**TEF4 – Elongation factor 1-gamma 2, Saccharomyces cerevisiae**

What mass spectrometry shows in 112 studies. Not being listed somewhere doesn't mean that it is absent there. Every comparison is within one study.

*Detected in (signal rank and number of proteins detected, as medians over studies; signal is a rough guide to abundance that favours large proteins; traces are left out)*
* cultured cells  rank 140 of 2700 (98 studies, middle half 96 to 190)
* meiotic cells  rank 240 of 2600 (1 study)
* colonies  rank 280 of 2500 (1 study)
* yeast bread (Triticum aestivum with Saccharomyces cerevisiae)  rank 640 of 1400 (1 study)

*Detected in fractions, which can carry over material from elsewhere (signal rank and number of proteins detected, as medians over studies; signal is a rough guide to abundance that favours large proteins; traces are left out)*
* cultured cells, insoluble fraction  rank 82 of 3000 (2 studies, 74 to 90)
* cultured cells, soluble fraction  rank 89 of 2200 (4 studies, 60 to 250)
* cultured cells, cytosol  rank 98 of 2600 (1 study)
* cultured cells, monosome fraction F1  rank 75 of 1000 (1 study)
* cultured cells, polysome fraction F2 (disomes)  rank 75 of 920 (1 study)
* cultured cells, 12,000 g pellet  rank 160 of 3600 (1 study)
* cultured cells, 24,000 g pellet  rank 170 of 3400 (1 study)
* cultured cells, 6,000 g pellet  rank 190 of 4000 (1 study)
* cultured cells, 3,000 g pellet  rank 180 of 3900 (1 study)
* cultured cells, 1,000 g pellet  rank 190 of 3900 (1 study)
* cultured cells, polysome fraction F3  rank 89 of 840 (1 study)
* cultured cells, polysome fraction F4  rank 98 of 810 (1 study)
* cultured cells, 78,000 g pellet  rank 190 of 2800 (1 study)
* cultured cells, heavy polysome fraction F5  rank 99 of 680 (1 study)
* cultured cells, ribosomes  rank 210 of 1900 (1 study)
* cultured cells, chromatin  rank 350 of 4300 (2 studies, 140 to 570)
* cultured cells, nucleus  rank 420 of 3400 (2 studies, 130 to 720)
* cultured cells, vacuoles  rank 330 of 2000 (2 studies, 190 to 470)
* cultured cells, pellet fraction (high molecular weight complexes)  rank 220 of 830 (1 study)
* cultured cells, mitochondria  rank 420 of 3000 (3 studies, 160 to 740)
* cultured cells, crude membranes  rank 500 of 3500 (1 study)

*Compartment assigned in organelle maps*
* cytosol  yeast cells

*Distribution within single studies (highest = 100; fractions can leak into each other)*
* fractions of cultured cells: whole 100, crude membranes 29, carbonate-washed membranes 21, ER membranes, Rtn1 immunoisolation 17
* fractions of cultured cells: cytosol 100, 3,000 g pellet 38, 1,000 g pellet 35, 12,000 g pellet 29, down to 78,000 g pellet 27

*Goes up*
* 42 °C for 30 min vs 25 °C, Hsf1-depleted Msn2/4-deleted cells, in Saccharomyces cerevisiae anchor-away strain cells: 2x (n=3)
* Hsf1 depletion with Msn2/Msn4 deletion vs control strain, at 42 °C for 30 min, in Saccharomyces cerevisiae anchor-away strain cells: 1.6x (n=3)

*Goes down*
* tunicamycin (4 h) vs untreated, in wild-type Saccharomyces cerevisiae cells grown in SCD medium: 1.9x (n=4)
* tunicamycin (4 h) vs untreated, in rpn4 deletion cells, in wild-type Saccharomyces cerevisiae cells grown in SCD medium: 1.5x (n=4)
* 46 °C for 10 min vs 25 °C, in soluble fraction of Saccharomyces cerevisiae cultures: 3.9x (n=3)
* 46 °C for 30 min vs 25 °C, in soluble fraction of Saccharomyces cerevisiae cultures: 7.3x (n=3)
* nitrogen limitation (C/N 50) vs carbon limitation, in Saccharomyces cerevisiae chemostat cultures at dilution rate 0.2 per hour: 1.5x (n=2)
* Hsf1 depletion with Msn2/Msn4 deletion vs wild type, at 42 °C for 60 min, in Saccharomyces cerevisiae cells: 2.3x (n=3)
* 10 h vs 0 h in sporulation medium, in diploid SK1 budding yeast cells: 1.5x (n=3)
* ethanol vs glucose as carbon source, wild type, in Saccharomyces cerevisiae cells: 1.7x (n=4)
* prior heat shock vs no heat shock, 1 h glucose starvation, in haploid Saccharomyces cerevisiae cells grown in SCD medium: 1.7x (n=4)
* prior heat shock vs no heat shock, 20 h glucose starvation, in haploid Saccharomyces cerevisiae cells grown in SCD medium: 1.7x (n=4)

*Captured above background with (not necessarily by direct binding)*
* V5-Pdr3 pull-down vs untagged control, both under import stress, in anti-V5 pull-downs of V5-Pdr3 from W303 yeast cells vs anti-V5 pull-downs from W303 yeast cells (no V5 tag control): 2.3x (n=2)

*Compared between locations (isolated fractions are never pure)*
* pellet vs supernatant fraction, unstressed, in high-speed sedimentation fractions of cross-linked lysate of Saccharomyces cerevisiae cells expressing Myc-tagged Tpk3: 4.4x lower (n=3)
* Elo3-isolated ER membranes vs whole cell lysate, in Saccharomyces cerevisiae cells expressing Elo3 bait grown in SCD complete medium: 2.1x lower (n=3)
* Rtn1-isolated ER membranes vs whole cell lysate, in Saccharomyces cerevisiae cells expressing Rtn1 bait grown in SCD complete medium: 2.6x lower (n=3)